**TNKS1BP1, FACT complex subunit SSRP1 in Felis catus [A0A5F5Y0C0]**

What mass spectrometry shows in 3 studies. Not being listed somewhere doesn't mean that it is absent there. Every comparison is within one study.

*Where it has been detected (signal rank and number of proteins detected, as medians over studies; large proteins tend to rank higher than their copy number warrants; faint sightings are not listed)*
• connective tissue | no. 990 of 1800 (1 study)
• oocytes | no. 1600 of 3200 (1 study)
• renal cortex | no. 1500 of 2600 (1 study)
• renal medulla | no. 1600 of 2400 (1 study)